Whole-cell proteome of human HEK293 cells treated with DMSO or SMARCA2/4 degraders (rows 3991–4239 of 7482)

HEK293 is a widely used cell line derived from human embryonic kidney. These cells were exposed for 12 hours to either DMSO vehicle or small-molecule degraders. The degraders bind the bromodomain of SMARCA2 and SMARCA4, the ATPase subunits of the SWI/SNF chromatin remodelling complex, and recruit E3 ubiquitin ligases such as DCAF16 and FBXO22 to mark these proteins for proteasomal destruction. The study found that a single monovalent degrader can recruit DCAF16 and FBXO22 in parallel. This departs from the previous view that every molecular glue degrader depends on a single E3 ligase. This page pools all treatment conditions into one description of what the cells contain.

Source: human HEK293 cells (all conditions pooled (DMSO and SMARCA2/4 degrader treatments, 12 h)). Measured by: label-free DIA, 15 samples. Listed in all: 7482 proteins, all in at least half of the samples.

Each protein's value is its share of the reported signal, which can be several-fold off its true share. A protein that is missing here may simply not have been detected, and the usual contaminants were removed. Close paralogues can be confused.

| gene | protein | share (ppm) | found in |
| --- | --- | --- | --- |
| DPP9 | Dipeptidyl peptidase 9 | 28 | 15/15 |
| SCYL2 | SCY1-like protein 2 | 28 | 15/15 |
| NDUFAB1 | Acyl carrier protein, mitochondrial | 28 | 14/15 |
| COG5 | Conserved oligomeric Golgi complex subunit 5 | 28 | 15/15 |
| PRORP | Mitochondrial ribonuclease P catalytic subunit | 28 | 15/15 |
| SHPK | Sedoheptulokinase | 28 | 15/15 |
| COA1 | Cytochrome c oxidase assembly factor 1 homolog | 28 | 15/15 |
| SLC37A3 | Sugar phosphate exchanger 3 | 28 | 12/15 |
| DCTN6 | Dynactin subunit 6 | 28 | 15/15 |
| TLCD4 | TLC domain-containing protein 4 | 28 | 13/15 |
| SLC25A25 | Mitochondrial adenyl nucleotide antiporter SLC25A25 | 28 | 15/15 |
| TAX1BP3 | Tax1-binding protein 3 | 28 | 15/15 |
| SPIN1 | Spindlin-1 | 28 | 15/15 |
| ADAMTS1 | A disintegrin and metalloproteinase with thrombospondin motifs 1 | 28 | 15/15 |
| TYW1 | S-adenosyl-L-methionine-dependent tRNA 4-demethylwyosine synthase TYW1 | 28 | 15/15 |
| ALG14 | UDP-N-acetylglucosamine transferase subunit ALG14 | 28 | 15/15 |
| WASHC4 | WASH complex subunit 4 | 28 | 15/15 |
| CAAP1 | Caspase activity and apoptosis inhibitor 1 | 28 | 15/15 |
| GNG5 | Guanine nucleotide-binding protein G(I)/G(S)/G(O) subunit gamma-5 | 28 | 15/15 |
| SLC25A33 | Solute carrier family 25 member 33 | 28 | 15/15 |
| NOP9 | Nucleolar protein 9 | 28 | 15/15 |
| CERT1 | Ceramide transfer protein | 28 | 15/15 |
| PAXX | Protein PAXX | 28 | 15/15 |
| NAGLU | Alpha-N-acetylglucosaminidase | 28 | 15/15 |
| MTIF3 | Translation initiation factor IF-3, mitochondrial | 28 | 15/15 |
| TIMP1 | Metalloproteinase inhibitor 1 | 27 | 13/15 |
| MRGBP | MRG/MORF4L-binding protein | 27 | 15/15 |
| CIT | Citron Rho-interacting kinase | 27 | 15/15 |
| MCUB | Calcium uniporter regulatory subunit MCUb, mitochondrial | 27 | 15/15 |
| NCDN | Neurochondrin | 27 | 15/15 |
| PRR11 | Proline-rich protein 11 | 27 | 15/15 |
| BCL7C | B-cell CLL/lymphoma 7 protein family member C | 27 | 13/15 |
| PEX13 | Peroxisomal membrane protein PEX13 | 27 | 15/15 |
| TMEM147 | BOS complex subunit TMEM147 | 27 | 14/15 |
| RAB27B | Ras-related protein Rab-27B | 27 | 15/15 |
| PTPRG | Receptor-type tyrosine-protein phosphatase gamma | 27 | 15/15 |
| CWC25 | Pre-mRNA-splicing factor CWC25 homolog | 27 | 15/15 |
| TMEM63A | Mechanosensitive cation channel TMEM63A | 27 | 15/15 |
| BUB1B | Mitotic checkpoint serine/threonine-protein kinase BUB1 beta | 27 | 15/15 |
| EFL1 | Elongation factor-like GTPase 1 | 27 | 15/15 |
| DNAJB6 | DnaJ homolog subfamily B member 6 | 27 | 15/15 |
| ATPAF2 | ATP synthase mitochondrial F1 complex assembly factor 2 | 27 | 15/15 |
| CDK5RAP1 | Mitochondrial tRNA methylthiotransferase CDK5RAP1 | 27 | 15/15 |
| B3GALT6 | Beta-1,3-galactosyltransferase 6 | 27 | 15/15 |
| UBAC2 | Ubiquitin-associated domain-containing protein 2 | 27 | 15/15 |
| KLC3 | Kinesin light chain 3 | 27 | 15/15 |
| EP300 | Histone acetyltransferase p300 | 27 | 15/15 |
| MAPRE3 | Microtubule-associated protein RP/EB family member 3 | 27 | 15/15 |
| QPCT | Glutaminyl-peptide cyclotransferase | 27 | 15/15 |
| SGTB | Small glutamine-rich tetratricopeptide repeat-containing protein beta | 27 | 15/15 |
| JMJD6 | Bifunctional arginine demethylase and lysyl-hydroxylase JMJD6 | 27 | 15/15 |
| USP48 | Ubiquitin carboxyl-terminal hydrolase 48 | 27 | 15/15 |
| NCR3LG1 | Natural cytotoxicity triggering receptor 3 ligand 1 | 27 | 15/15 |
| COL14A1 | Collagen alpha-1(XIV) chain | 27 | 15/15 |
| ENO2 | Gamma-enolase | 27 | 15/15 |
| BCKDK | Branched-chain alpha-ketoacid dehydrogenase kinase | 27 | 15/15 |
| ABI2 | Abl interactor 2 | 27 | 15/15 |
| TIMM9 | Mitochondrial import inner membrane translocase subunit Tim9 | 27 | 14/15 |
| RTF1 | RNA polymerase-associated protein RTF1 homolog | 27 | 15/15 |
| GLMN | Glomulin | 27 | 15/15 |
| UGDH | UDP-glucose 6-dehydrogenase | 27 | 15/15 |
| BORCS5 | BLOC-1-related complex subunit 5 | 27 | 15/15 |
| POLR3A | DNA-directed RNA polymerase III subunit RPC1 | 27 | 15/15 |
| TACC3 | Transforming acidic coiled-coil-containing protein 3 | 27 | 15/15 |
| TRUB2 | Pseudouridylate synthase TRUB2, mitochondrial | 27 | 15/15 |
| FYN | Tyrosine-protein kinase Fyn | 27 | 15/15 |
| SMARCA2 | SWI/SNF-related matrix-associated actin-dependent regulator of chromatin subfamily A member 2 | 27 | 15/15 |
| PSME3IP1 | PSME3-interacting protein | 27 | 15/15 |
| ARSB | Arylsulfatase B | 27 | 15/15 |
| EIF4ENIF1 | Eukaryotic translation initiation factor 4E transporter | 27 | 15/15 |
| ROR1 | Inactive tyrosine-protein kinase transmembrane receptor ROR1 | 27 | 15/15 |
| MMP15 | Matrix metalloproteinase-15 | 27 | 15/15 |
| TFCP2 | Alpha-globin transcription factor CP2 | 27 | 15/15 |
| GUF1 | Translation factor GUF1, mitochondrial | 27 | 15/15 |
| CIR1 | Corepressor interacting with RBPJ 1 | 27 | 15/15 |
| WDR48 | WD repeat-containing protein 48 | 27 | 15/15 |
| C2CD2L | Phospholipid transfer protein C2CD2L | 27 | 15/15 |
| PSME2 | Proteasome activator complex subunit 2 | 27 | 15/15 |
| NUDT9 | ADP-ribose pyrophosphatase, mitochondrial | 27 | 15/15 |
| EP400 | E1A-binding protein p400 | 27 | 15/15 |
| PPP1R21 | Protein phosphatase 1 regulatory subunit 21 | 27 | 15/15 |
| DNAJC21 | DnaJ homolog subfamily C member 21 | 27 | 15/15 |
| PUM2 | Pumilio homolog 2 | 27 | 15/15 |
| SAMD1 | Sterile alpha motif domain-containing protein 1 | 27 | 15/15 |
| ARG2 | Arginase-2, mitochondrial | 27 | 14/15 |
| DUSP11 | RNA/RNP complex-1-interacting phosphatase | 27 | 15/15 |
| INF2 | Inverted formin-2 | 27 | 15/15 |
| GLRX5 | Glutaredoxin-related protein 5, mitochondrial | 27 | 14/15 |
| MED17 | Mediator of RNA polymerase II transcription subunit 17 | 27 | 15/15 |
| TMT1A | Thiol S-methyltransferase TMT1A | 27 | 15/15 |
| AKAP13 | A-kinase anchor protein 13 | 27 | 15/15 |
| RBFA | Putative ribosome-binding factor A, mitochondrial | 27 | 15/15 |
| CIAO2B | Cytosolic iron-sulfur assembly component 2B | 27 | 15/15 |
| GTF2A2 | Transcription initiation factor IIA subunit 2 | 27 | 14/15 |
| ACOX3 | Peroxisomal acyl-coenzyme A oxidase 3 | 27 | 15/15 |
| NELFCD | Negative elongation factor C/D | 27 | 14/15 |
| CDKN1A | Cyclin-dependent kinase inhibitor 1 | 27 | 15/15 |
| UPP1 | Uridine phosphorylase 1 | 27 | 15/15 |
| B3GLCT | Beta-1,3-glucosyltransferase | 27 | 15/15 |
| NCAPD3 | Condensin-2 complex subunit D3 | 27 | 15/15 |
| MAPK3 | Mitogen-activated protein kinase 3 | 26 | 15/15 |
| FKBP15 | FK506-binding protein 15 | 26 | 15/15 |
| PREPL | Prolyl endopeptidase-like | 26 | 15/15 |
| MED13 | Mediator of RNA polymerase II transcription subunit 13 | 26 | 15/15 |
| MRPL32 | Large ribosomal subunit protein bL32m | 26 | 15/15 |
| PPP2R5C | Serine/threonine-protein phosphatase 2A 56 kDa regulatory subunit gamma isoform | 26 | 15/15 |
| LMCD1 | LIM and cysteine-rich domains protein 1 | 26 | 15/15 |
| PIH1D1 | PIH1 domain-containing protein 1 | 26 | 14/15 |
| NIT1 | Deaminated glutathione amidase | 26 | 15/15 |
| VPS36 | Vacuolar protein-sorting-associated protein 36 | 26 | 15/15 |
| SARM1 | NAD(+) hydrolase SARM1 | 26 | 15/15 |
| GOLPH3L | Golgi phosphoprotein 3-like | 26 | 15/15 |
| ACO1 | Cytoplasmic aconitate hydratase | 26 | 15/15 |
| PECR | Peroxisomal trans-2-enoyl-CoA reductase | 26 | 15/15 |
| NIT2 | Omega-amidase NIT2 | 26 | 15/15 |
| VPS11 | Vacuolar protein sorting-associated protein 11 homolog | 26 | 15/15 |
| SMC6 | Structural maintenance of chromosomes protein 6 | 26 | 15/15 |
| FANCD2 | Fanconi anemia group D2 protein | 26 | 15/15 |
| ACSF2 | Medium-chain acyl-CoA ligase ACSF2, mitochondrial | 26 | 15/15 |
| FYCO1 | FYVE and coiled-coil domain-containing protein 1 | 26 | 15/15 |
| GGT1 | Glutathione hydrolase 1 proenzyme | 26 | 15/15 |
| CHCHD4 | Mitochondrial intermembrane space import and assembly protein 40 | 26 | 15/15 |
| TBC1D20 | TBC1 domain family member 20 | 26 | 15/15 |
| PAPOLA | Poly(A) polymerase alpha | 26 | 15/15 |
| SLC25A32 | Solute carrier family 25 member 32 | 26 | 14/15 |
| IRF2BP1 | Interferon regulatory factor 2-binding protein 1 | 26 | 15/15 |
| PIGQ | Phosphatidylinositol N-acetylglucosaminyltransferase subunit Q | 26 | 15/15 |
| VPS28 | Vacuolar protein sorting-associated protein 28 homolog | 26 | 15/15 |
| IMPDH1 | Inosine-5'-monophosphate dehydrogenase 1 | 26 | 15/15 |
| TMEM14C | Transmembrane protein 14C | 26 | 10/15 |
| ENSEMBL:ENSBTAP00000032840 |  | 26 | 15/15 |
| TCTN3 | Tectonic-3 | 26 | 15/15 |
| EFHD2 | EF-hand domain-containing protein D2 | 26 | 15/15 |
| ARFGAP2 | ADP-ribosylation factor GTPase-activating protein 2 | 26 | 15/15 |
| PALM | Paralemmin-1 | 26 | 15/15 |
| VANGL1 | Vang-like protein 1 | 26 | 15/15 |
| CFAP298 | Cilia- and flagella-associated protein 298 | 26 | 15/15 |
| GABPA | GA-binding protein alpha chain | 26 | 15/15 |
| GPATCH1 | G patch domain-containing protein 1 | 26 | 15/15 |
| CEP43 | Centrosomal protein 43 | 26 | 15/15 |
| UBE3C | Ubiquitin-protein ligase E3C | 26 | 15/15 |
| ATAD5 | ATPase family AAA domain-containing protein 5 | 26 | 15/15 |
| COL12A1 | Collagen alpha-1(XII) chain | 26 | 15/15 |
| ZMAT2 | Zinc finger matrin-type protein 2 | 26 | 15/15 |
| RNF213 | E3 ubiquitin-protein ligase RNF213 | 26 | 15/15 |
| MAP3K2 | Mitogen-activated protein kinase kinase kinase 2 | 26 | 15/15 |
| TSR3 | 18S rRNA aminocarboxypropyltransferase | 26 | 15/15 |
| MAEA | E3 ubiquitin-protein transferase MAEA | 26 | 15/15 |
| CCNT1 | Cyclin-T1 | 26 | 15/15 |
| RAC3 | Ras-related C3 botulinum toxin substrate 3 | 26 | 14/15 |
| MED20 | Mediator of RNA polymerase II transcription subunit 20 | 26 | 15/15 |
| LLGL2 | LLGL scribble cell polarity complex component 2 | 26 | 15/15 |
| WIPI2 | WD repeat domain phosphoinositide-interacting protein 2 | 26 | 15/15 |
| NME4 | Nucleoside diphosphate kinase, mitochondrial | 26 | 15/15 |
| RGPD5 | RANBP2-like and GRIP domain-containing protein 5/6 | 26 | 15/15 |
| CENPB | Major centromere autoantigen B | 26 | 15/15 |
| OSTF1 | Osteoclast-stimulating factor 1 | 26 | 15/15 |
| TCAF1 | TRPM8 channel-associated factor 1 | 26 | 15/15 |
| LCMT1 | Leucine carboxyl methyltransferase 1 | 26 | 15/15 |
| SEPTIN10 | Septin-10 | 26 | 15/15 |
| ITSN2 | Intersectin-2 | 26 | 15/15 |
| TUBGCP3 | Gamma-tubulin complex component 3 | 26 | 15/15 |
| MPP7 | MAGUK p55 subfamily member 7 | 26 | 15/15 |
| SLC38A9 | Neutral amino acid transporter 9 | 26 | 15/15 |
| MPDZ | Multiple PDZ domain protein | 26 | 15/15 |
| WDHD1 | WD repeat and HMG-box DNA-binding protein 1 | 26 | 15/15 |
| ZNF346 | Zinc finger protein 346 | 26 | 15/15 |
| UBE2A | Ubiquitin-conjugating enzyme E2 A | 26 | 12/15 |
| RELA | Transcription factor p65 | 26 | 15/15 |
| MED25 | Mediator of RNA polymerase II transcription subunit 25 | 26 | 15/15 |
| TTN | Titin | 26 | 15/15 |
| SELENOT | Thioredoxin reductase-like selenoprotein T | 26 | 14/15 |
| ARMC10 | Armadillo repeat-containing protein 10 | 26 | 15/15 |
| APOBEC3B | DNA dC->dU-editing enzyme APOBEC-3B | 26 | 13/15 |
| SMAD5 | Mothers against decapentaplegic homolog 5 | 26 | 15/15 |
| RBM5 | RNA-binding protein 5 | 26 | 15/15 |
| RFX1 | MHC class II regulatory factor RFX1 | 26 | 15/15 |
| MICU2 | Calcium uptake protein 2, mitochondrial | 26 | 15/15 |
| CBX2 | Chromobox protein homolog 2 | 26 | 15/15 |
| SPAG5 | Sperm-associated antigen 5 | 26 | 15/15 |
| WDR7 | WD repeat-containing protein 7 | 26 | 15/15 |
| SCARB1 | Scavenger receptor class B member 1 | 26 | 15/15 |
| TP53I11 | Tumor protein p53-inducible protein 11 | 26 | 15/15 |
| CBS | Cystathionine beta-synthase | 26 | 15/15 |
| XRCC4 | DNA repair protein XRCC4 | 26 | 15/15 |
| REFSEQ:XP_585019 |  | 26 | 15/15 |
| ZNF687 | Zinc finger protein 687 | 25 | 15/15 |
| ERCC4 | DNA repair endonuclease XPF | 25 | 15/15 |
| MPP2 | MAGUK p55 subfamily member 2 | 25 | 15/15 |
| GAN | Gigaxonin | 25 | 15/15 |
| UBE2T | Ubiquitin-conjugating enzyme E2 T | 25 | 15/15 |
| NECAP2 | Adaptin ear-binding coat-associated protein 2 | 25 | 15/15 |
| ADD2 | Beta-adducin | 25 | 15/15 |
| FAM133B | Protein FAM133B | 25 | 15/15 |
| SHCBP1 | SHC SH2 domain-binding protein 1 | 25 | 15/15 |
| ARMC6 | Armadillo repeat-containing protein 6 | 25 | 15/15 |
| SMPD1 | Sphingomyelin phosphodiesterase | 25 | 15/15 |
| ABCB8 | Mitochondrial potassium channel ATP-binding subunit | 25 | 15/15 |
| TRIP11 | Thyroid receptor-interacting protein 11 | 25 | 15/15 |
| BPHL | Serine hydrolase BPHL | 25 | 15/15 |
| DVL2 | Segment polarity protein dishevelled homolog DVL-2 | 25 | 15/15 |
| GLB1L2 | Beta-galactosidase-1-like protein 2 | 25 | 15/15 |
| SLC35A2 | UDP-galactose translocator | 25 | 12/15 |
| BLTP2 | Bridge-like lipid transfer protein family member 2 | 25 | 15/15 |
| ITM2C | Integral membrane protein 2C | 25 | 14/15 |
| PPP1R9A | Neurabin-1 | 25 | 15/15 |
| RELCH | RAB11-binding protein RELCH | 25 | 15/15 |
| TASOR2 | Protein TASOR 2 | 25 | 15/15 |
| SIPA1L2 | Signal-induced proliferation-associated 1-like protein 2 | 25 | 15/15 |
| SLC39A6 | Zinc transporter ZIP6 | 25 | 15/15 |
| TSSC4 | U5 small nuclear ribonucleoprotein TSSC4 | 25 | 15/15 |
| TPRN | Taperin | 25 | 15/15 |
| MLH1 | DNA mismatch repair protein Mlh1 | 25 | 15/15 |
| ANAPC16 | Anaphase-promoting complex subunit 16 | 25 | 15/15 |
| GTPBP8 | GTP-binding protein 8 | 25 | 15/15 |
| MARK3 | MAP/microtubule affinity-regulating kinase 3 | 25 | 15/15 |
| TBL1XR1 | F-box-like/WD repeat-containing protein TBL1XR1 | 25 | 15/15 |
| ELL | RNA polymerase II elongation factor ELL | 25 | 15/15 |
| ULBP3 | UL16-binding protein 3 | 25 | 15/15 |
| HSPB8 | Heat shock protein beta-8 | 25 | 15/15 |
| OVCA2 | Esterase OVCA2 | 25 | 15/15 |
| PARL | Presenilin-associated rhomboid-like protein, mitochondrial | 25 | 15/15 |
| PSMD10 | 26S proteasome non-ATPase regulatory subunit 10 | 25 | 15/15 |
| ADGRE5 | Adhesion G protein-coupled receptor E5 | 25 | 15/15 |
| PARVA | Alpha-parvin | 25 | 15/15 |
| ALDH16A1 | Aldehyde dehydrogenase family 16 member A1 | 25 | 15/15 |
| UTP15 | U3 small nucleolar RNA-associated protein 15 homolog | 25 | 15/15 |
| NTHL1 | Endonuclease III-like protein 1 | 25 | 15/15 |
| ZCRB1 | Zinc finger CCHC-type and RNA-binding motif-containing protein 1 | 25 | 15/15 |
| DOCK9 | Dedicator of cytokinesis protein 9 | 25 | 15/15 |
| SNX25 | Sorting nexin-25 | 25 | 15/15 |
| APPL2 | DCC-interacting protein 13-beta | 25 | 15/15 |
| SATB1 | DNA-binding protein SATB1 | 25 | 15/15 |
| DMAC2L | ATP synthase subunit s, mitochondrial | 25 | 15/15 |
| ACTR1B | Beta-centractin | 25 | 13/15 |
| DGUOK | Deoxyguanosine kinase, mitochondrial | 25 | 15/15 |
| NSMCE1 | Non-structural maintenance of chromosomes element 1 homolog | 25 | 15/15 |
| PRRC2B | Protein PRRC2B | 25 | 15/15 |
| BABAM1 | BRISC and BRCA1-A complex member 1 | 25 | 15/15 |
| RALGAPA1 | Ral GTPase-activating protein subunit alpha-1 | 25 | 15/15 |
| BRPF3 | Bromodomain and PHD finger-containing protein 3 | 25 | 15/15 |
| IGSF8 | Immunoglobulin superfamily member 8 | 25 | 15/15 |
| TTC17 | Tetratricopeptide repeat protein 17 | 25 | 15/15 |
| BRD7 | Bromodomain-containing protein 7 | 25 | 15/15 |
| CCNB2 | G2/mitotic-specific cyclin-B2 | 25 | 15/15 |
| SLC38A7 | Sodium-coupled neutral amino acid transporter 7 | 25 | 15/15 |
| CEP55 | Centrosomal protein of 55 kDa | 25 | 15/15 |
| UBXN7 | UBX domain-containing protein 7 | 25 | 15/15 |
| MYH14 | Myosin-14 | 25 | 15/15 |